Pseudomonas phage phiKZ PHIKZ005 (Q8SDF7)

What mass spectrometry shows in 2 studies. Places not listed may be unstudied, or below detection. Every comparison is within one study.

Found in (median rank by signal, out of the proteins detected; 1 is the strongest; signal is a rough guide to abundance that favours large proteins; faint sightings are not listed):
• cultured cells (Pseudomonas aeruginosa with Pseudomonas phage phiKZ) | #1400 of 3000 (2 studies, 1300 to 1500)

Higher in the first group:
• phiKZ infection (5 min) vs uninfected, without Juk — Pseudomonas aeruginosa cells grown in culture — 12-fold (n=3)

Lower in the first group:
• Juk-expressing vs Juk-lacking cells, both infected with phiKZ for 5 min — Pseudomonas aeruginosa cells grown in culture — 3.4-fold (n=3)